Probable translation initiation factor, mitochondrial (SPBC18E5.13), Schizosaccharomyces pombe

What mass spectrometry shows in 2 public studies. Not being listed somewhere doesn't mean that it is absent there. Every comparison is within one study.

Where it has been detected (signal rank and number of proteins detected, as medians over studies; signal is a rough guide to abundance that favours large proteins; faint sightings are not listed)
cultured cells	#2000 of 3600 (1 study)

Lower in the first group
Schizosaccharomyces pombe whole-cell lysates; phosphate-free medium for 12 h vs before starvation: 1.4×
Schizosaccharomyces pombe whole-cell lysates; phosphate-free medium for 24 h vs before starvation: 1.5×